GSTP1, Glutathione S-transferase pi 1, Oryctolagus cuniculus

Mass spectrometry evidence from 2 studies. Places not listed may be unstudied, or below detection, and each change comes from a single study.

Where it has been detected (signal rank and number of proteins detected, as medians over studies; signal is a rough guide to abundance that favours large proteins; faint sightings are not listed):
- seminal plasma  rank 150 of 460 (1 study)

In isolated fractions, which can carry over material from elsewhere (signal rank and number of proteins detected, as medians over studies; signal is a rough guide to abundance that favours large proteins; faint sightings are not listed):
- sperm, membranes  rank 62 of 680 (1 study)
- brain, extracellular vesicles  rank 98 of 1600 (1 study)